**Ralbp1 – RalA-binding protein 1 in Mus musculus**

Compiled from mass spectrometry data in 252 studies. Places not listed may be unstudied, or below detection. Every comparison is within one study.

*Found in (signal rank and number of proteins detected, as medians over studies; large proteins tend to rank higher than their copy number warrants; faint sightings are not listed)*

cortical GFP-negative cells [rank 340 of 4700 (1 study)]
mammary tumor cells [rank 960 of 2700 (1 study)]
C2C12 cells [rank 1700 of 7200 (1 study)]
E0771 cells [rank 1700 of 6000 (1 study)]
induced regulatory T cells [rank 1500 of 3800 (1 study)]
NSC-34 cells [rank 2000 of 6300 (1 study)]
midbrain [rank 1800 of 5100 (1 study)]
quadriceps muscle [rank 1600 of 4000 (1 study)]
lung [rank 2200 of 6300 (13 studies, middle half 2000 to 3100)]
thalamus [rank 2700 of 8800 (1 study)]
pancreatic islets [rank 2500 of 7200 (4 studies, 2100 to 3500)]
cortical astrocytes [rank 2400 of 6500 (1 study)]
cortical thymic epithelial cells [rank 1800 of 2900 (1 study)]
hypothalamus [rank 2500 of 6200 (6 studies, 990 to 4000)]
MH22a cells [rank 2600 of 6300 (1 study)]
bone marrow inflammatory monocytes [rank 2700 of 6700 (1 study)]
prefrontal cortex [rank 2500 of 5600 (4 studies, 1900 to 3200)]
B16-F10 cells [rank 2900 of 7400 (1 study)]
gastruloids [rank 2400 of 5000 (1 study)]
paw skin [rank 2800 of 6900 (2 studies, 2400 to 3200)]
cerebral cortex [rank 2800 of 6700 (8 studies, middle half 2200 to 3000)]
B16 cells [rank 2600 of 5600 (1 study)]
BV-2 cells [rank 3000 of 7100 (2 studies, 690 to 5200)]
brain [rank 2700 of 6000 (27 studies, middle half 2400 to 3100)]
cultured hippocampal neurons [rank 2400 of 4400 (1 study)]
mast cells [rank 2900 of 6600 (1 study)]
cancer-associated fibroblasts [rank 2700 of 5500 (1 study)]
glomerulus [rank 3100 of 7200 (2 studies, 1800 to 4300)]
striatum [rank 2900 of 6100 (6 studies, 1700 to 3300)]
peripheral nerve [rank 2000 of 2900 (1 study)]
hippocampus [rank 2700 of 5100 (24 studies, middle half 2400 to 3000)]
ML-1 cells [rank 3200 of 7100 (1 study)]
muscle stem cells [rank 3100 of 6900 (1 study)]
hepatoma cells [rank 3600 of 8600 (1 study)]
submandibular gland [rank 2400 of 3900 (1 study)]
cortex [rank 3200 of 6700 (1 study)]
CGR8 cells [rank 3000 of 6000 (1 study)]
kidney [rank 3000 of 5900 (11 studies, middle half 2800 to 3700)]
NIH-3T3 cells [rank 2900 of 5400 (2 studies, 1600 to 4200)]
naive CD4+ T cells [rank 2600 of 4200 (2 studies, 2400 to 2800)]
kidney glomerulus [rank 3700 of 8800 (1 study)]
Hepa 1-6 cells [rank 3500 of 7800 (1 study)]
sublingual gland [rank 2500 of 3900 (1 study)]
activated CD4+ T cells [rank 2800 of 4600 (2 studies, 2200 to 3300)]
spinal cord macrophages [rank 3800 of 8400 (1 study)]
Th2 cells [rank 3600 of 7200 (1 study)]
LLC cells [rank 3100 of 5500 (1 study)]
Hoxb8 progenitor cells [rank 2900 of 4800 (1 study)]
N9 microglia [rank 3400 of 6300 (1 study)]
spermatocytes [rank 3600 of 7000 (1 study)]
natural killer cells [rank 2900 of 4600 (1 study)]
cardiac outflow tract [rank 3400 of 6200 (1 study)]
gonadal adipose tissue [rank 3500 of 6400 (1 study)]
ovary [rank 3900 of 7900 (1 study)]
cerebellum [rank 3500 of 6300 (6 studies, 1800 to 4100)]
spermatogonia [rank 3800 of 7300 (1 study)]
stomach [rank 4000 of 7700 (3 studies, 3800 to 4900)]
liver [rank 3700 of 6400 (23 studies, middle half 3300 to 4100)]
nucleus accumbens [rank 3300 of 5400 (1 study)]
neural retina [rank 3600 of 6200 (2 studies, 3400 to 3800)]
gonadal white adipocytes [rank 4000 of 7600 (1 study)]
forebrain [rank 4000 of 7600 (1 study)]
corpus callosum [rank 3300 of 5100 (2 studies, 3000 to 3600)]
spleen [rank 4200 of 8100 (5 studies, 3500 to 5300)]
pancreas [rank 4100 of 7400 (2 studies, 3400 to 4700)]
bone marrow-derived macrophages [rank 3800 of 6500 (3 studies, 2600 to 4200)]
embryonic stem cells [rank 3900 of 6800 (9 studies, middle half 3100 to 4600)]
hematopoietic progenitor cells [rank 3900 of 6600 (1 study)]
testis [rank 4100 of 7200 (5 studies, 3300 to 5100)]
cortical neurons [rank 4000 of 6900 (3 studies, 2800 to 4200)]
retina [rank 4100 of 7300 (3 studies, 3300 to 4400)]
kidney tubules [rank 3600 of 5600 (1 study)]
thymus [rank 4300 of 7900 (2 studies, 3300 to 5400)]
bEnd.3 cells [rank 3600 of 5300 (2 studies, 3400 to 3800)]
cytotoxic T cells [rank 4100 of 6800 (3 studies, 3800 to 4600)]
large intestine [rank 4200 of 7300 (1 study)]
bone marrow [rank 3900 of 6200 (1 study)]
sciatic nerve [rank 4200 of 7000 (3 studies, 3500 to 4400)]
γδT17 cells [rank 3900 of 6100 (1 study)]
somites [rank 4400 of 7500 (1 study)]
splenic red pulp macrophages [rank 4100 of 6400 (1 study)]
lymph node T cells [rank 4300 of 7000 (1 study)]
spinal cord stem cell cultures [rank 4500 of 7700 (1 study)]
tenocytes [rank 4000 of 6200 (1 study)]
colon epithelial cells [rank 4200 of 6800 (1 study)]
hepatocytes [rank 4500 of 7700 (2 studies, 4400 to 4700)]
microglia [rank 4400 of 7400 (1 study)]
posterior presomitic mesoderm [rank 4500 of 7400 (1 study)]
CD8+ T cells [rank 4300 of 6900 (5 studies, 2600 to 4800)]
liver sinusoidal endothelial cells [rank 4200 of 6500 (1 study)]
primary neurons [rank 5000 of 9200 (1 study)]
MIN6 cells [rank 4800 of 8300 (1 study)]
anterior presomitic mesoderm [rank 4500 of 7500 (1 study)]
lung fibroblasts [rank 4400 of 7100 (1 study)]
glomeruli [rank 5300 of 9700 (1 study)]
Th17 cells [rank 4200 of 6000 (1 study)]
dorsal root ganglion [rank 4800 of 7900 (3 studies, 3000 to 5100)]
fibroblasts [rank 4800 of 7900 (1 study)]
embryonic fibroblasts [rank 4800 of 8000 (6 studies, 3900 to 5800)]
diaphragm [rank 4300 of 6100 (1 study)]
subcutaneous white adipose tissue [rank 4200 of 6100 (1 study)]
T cells [rank 4800 of 7400 (1 study)]
peritoneal macrophages [rank 4600 of 6800 (1 study)]
Neuro-2a cells [rank 4800 of 7200 (2 studies, 4500 to 5100)]
blood progenitor cells [rank 5200 of 8300 (1 study)]
CD4+ T cells [rank 4900 of 7200 (4 studies, 4200 to 5200)]
cultured microglia [rank 4900 of 7000 (1 study)]
thoracic aorta [rank 5200 of 7900 (1 study)]
B cells [rank 5100 of 7500 (1 study)]
visceral adipose tissue [rank 5600 of 8700 (1 study)]
IMG microglial cells [rank 5500 of 8300 (1 study)]
colon [rank 6100 of 9400 (2 studies, 5700 to 6400)]
hippocampal neurons [rank 5600 of 8000 (1 study)]
subcutaneous adipose tissue [rank 5900 of 8700 (1 study)]

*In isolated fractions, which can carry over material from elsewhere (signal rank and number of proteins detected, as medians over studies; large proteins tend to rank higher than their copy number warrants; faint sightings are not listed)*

C2C12 cells, nucleus [rank 1000 of 5800 (1 study)]
lung, extracellular vesicles [rank 920 of 3600 (1 study)]
C2C12 cells, cytoplasm [rank 2000 of 6900 (1 study)]
cerebral cortex, synaptoneurosomes [rank 2400 of 8600 (1 study)]

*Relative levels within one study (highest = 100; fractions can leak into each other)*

brain 100, lung 79, kidney 47, gonadal adipose tissue 33, down to small intestine 24
paw skin 100, dorsal spinal cord 51, sciatic nerve 39, dorsal root ganglion 36

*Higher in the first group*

primary B cells from mouse lymph nodes | activated vs naive | 16x (n=3)
CD19+ B cells sorted from lymph nodes of adult C57BL/6 mice | LPS and IL-4 (24 h) vs naive | 2.5x (n=3)
B cells purified from lymph nodes of adult C57BL/6 mice | anti-CD40 + IL-4 (40 h) vs naive | 2x (n=3)
B cells purified from lymph nodes of adult C57BL/6 mice | anti-IgM + anti-CD40 + IL-4 (40 h) vs naive | 2x (n=3)
B cells purified from lymph nodes of adult C57BL/6 mice | anti-IgM + IL-4 (40 h) vs naive | 2.2x (n=3)
single pre-implantation mouse embryos | mTOR inhibitor (5 days) vs normal E4.5 | 2.2x (n=4)
NP-40 soluble fraction of left ventricles of 14-17 week old mice | Rbm20 P635L knock-in vs wild type | 1.3x (n=6)
NP-40 soluble fraction of left ventricles of 14-17 week old mice | Rbm20 R636Q knock-in vs wild type | 1.4x (n=6)
livers of adult female mice after 24 h fasting | hepatocyte Tsc1 knockout with RagA GTP vs wild type | 1.4x (n=4)
oocyte-like cells (mini-oocytes) induced in culture from mouse embryonic stem cells vs fully grown oocytes collected from ovaries of mice | 4F mini-oocytes (day 21) vs in vivo fully grown oocytes | 3.5x (n=3)
oocyte-like cells (mini-oocytes) induced in culture from mouse embryonic stem cells vs fully grown oocytes collected from ovaries of mice | 8F mini-oocytes (day 21) vs in vivo fully grown oocytes | 3.3x (n=3)

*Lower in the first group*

mouse embryonic fibroblasts and early iPSC colonies during reprogramming with Yamanaka factors | CYLD-deficient vs wild-type, day 4 of reprogramming | 1.5x (n=3)
mouse embryonic fibroblasts and early iPSC colonies during reprogramming with Yamanaka factors | day 3 vs day 0 of reprogramming, CYLD-deficient | 1.6x (n=3)
mouse embryonic stem cell-derived gastruloids | 120 h vs 0 h | 2.3x (n=3)
neutrophils differentiated from mouse Hoxb8 cells for 4 days vs mouse Hoxb8 cell-derived progenitors, before differentiation | day 4 neutrophils vs day 0 progenitors, control cells | 2.1x (n=3)
lung of adult C57BL/6J mice | bleomycin (21 days) vs PBS, in wild type | 1.3x (n=3)
oocytes isolated from mouse ovaries | postnatal day 15 vs day 10 | 1.6x (n=6)
subcutaneous white adipose tissue of adult male C57BL/6 mice | high-fat diet vs control diet | 2x (n=6)

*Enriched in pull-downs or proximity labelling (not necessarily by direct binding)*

anti-PKA phospho-substrate (RRXS/T) pull-downs from wild-type mouse brain | PKA phospho-substrate antibody pull-down vs IgG control | quantified only in PKA substrate IP (n=4)
anti-FLAG pull-downs from differentiated mouse C2C12 myotubes | FLAG-REPS1 pull-down vs FLAG-control pull-down | quantified only in FLAG-REPS1 (n=6)
anti-AP-2 alpha and control IgG immunoprecipitates from cerebellum of 8-week-old wild-type mice | AP-2 alpha immunoprecipitation vs control IgG immunoprecipitation | quantified only in AP-2 alpha IP (n=4)
streptavidin pull-downs of TurboID-biotinylated proteins from hippocampus-cortex of adult C57BL/6J mice expressing TurboID in neurons after 5 days of biotin in drinking water | BIN1 isoform 1-TurboID vs cytosolic TurboID proximity labeling | 2.3x (n=9)

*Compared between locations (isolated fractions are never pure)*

Mus musculus | isolated brain endothelial cells vs full brain tissue | quantified only in Full brain (n=4)
Mus musculus | cTECs vs mTECs | 1.4x higher (n=3)
Mus musculus | kidney vs brain | 1.3x lower (n=2)
Mus musculus | liver vs brain | 1.7x lower (n=2)
Mus musculus nuclear extract | lung vs liver, ZT10 | 2.9x higher (n=3)

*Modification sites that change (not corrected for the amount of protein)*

S29 phosphorylation (Q62172): mouse Ba/F3 pro-B cells expressing JAK2 V617F | Ybx1 shRNA knockdown vs non-targeting shRNA | 6.7x lower (n=4)
S29 phosphorylation (Q62172): mouse mammary tumour cells with a conditional p38a (Mapk14) allele, SILAC-labelled cultures, phosphopeptide-enriched | p38a deletion (4-hydroxytamoxifen) vs ethanol vehicle | 1.7x lower (n=7)
S29 phosphorylation (Q62172): striatum of mice | low dose SKF vs vehicle | 2.1x lower (n=4)
S30 phosphorylation (Q62172): mouse Ba/F3 pro-B cells expressing JAK2 | JAK2 V617F vs wild-type JAK2, both untreated | 2.2x higher (n=4)
S30 phosphorylation (Q62172): mouse Ba/F3 pro-B cells expressing JAK2 V617F | Ybx1 shRNA knockdown vs non-targeting shRNA | quantified only in Ybx1 knockdown (n=4)
S30 phosphorylation (Q62172): mouse mammary tumour cells with a conditional p38a (Mapk14) allele, SILAC-labelled cultures, phosphopeptide-enriched | p38a deletion (4-hydroxytamoxifen) vs ethanol vehicle | 1.6x lower (n=7)
S34 phosphorylation (Q62172): mouse Ba/F3 cells expressing FLT3-ITD with the insertion in the juxtamembrane domain | quizartinib (24 h) vs untreated | 2.2x lower (n=4)
S34 phosphorylation (Q62172): cortex of 4-6 week-old mice | TrkC D240A;D242A knock-in vs wild type | 1.4x lower (n=4)
S34 phosphorylation (Q62172): hippocampus of adult male C57BL/6N mice | pilocarpine-induced status epilepticus vs mock treatment, both 4 h after, diazepam given to both | 1.4x lower (n=4)
S463 phosphorylation (Q62172): mouse Ba/F3 pro-B cells expressing JAK2 | JAK2 V617F vs wild-type JAK2, both untreated | 1.6x lower (n=4)
S463 phosphorylation (Q62172): mouse Ba/F3 pro-B cells expressing JAK2 V617F | Ybx1 shRNA knockdown vs non-targeting shRNA | 1.5x lower (n=4)
S62 phosphorylation (Q62172): liver of mice | long-acting glucagon analogue vs vehicle, chow diet | 1.7x higher (n=4)